slc25a10 (Solute carrier family 25 member 10), Danio rerio

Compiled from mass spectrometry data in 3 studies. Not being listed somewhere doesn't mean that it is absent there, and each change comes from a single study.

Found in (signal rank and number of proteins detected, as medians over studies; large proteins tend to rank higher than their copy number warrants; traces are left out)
  ventricle; #770 of 5000 (1 study)
  atrium; #1100 of 5300 (1 study)
  larva; #1600 of 6000 (1 study)
  embryo; #3800 of 7700 (1 study)

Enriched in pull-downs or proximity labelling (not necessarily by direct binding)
  BONCAT (DBCO-agarose click) pull-downs from whole zebrafish larvae; AHA-labeled (4 mM, 48 h) vs unlabeled control: 3.6x (n=3)